Title: bacC (Dihydroanticapsin 7-dehydrogenase), Bacillus subtilis

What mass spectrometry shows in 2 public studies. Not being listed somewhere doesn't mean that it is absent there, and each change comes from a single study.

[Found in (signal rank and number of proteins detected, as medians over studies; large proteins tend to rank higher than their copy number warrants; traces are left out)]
pellicle biofilm	#1200 of 2500 (1 study)
spores and germinating cells	#980 of 1500 (1 study)

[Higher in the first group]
20 h vs 8 h of biofilm growth — pellicle biofilm of Bacillus subtilis NCIB 3610 — 2.9x (n=3)
32 h vs 8 h of biofilm growth — pellicle biofilm of Bacillus subtilis NCIB 3610 — 2.4x (n=3)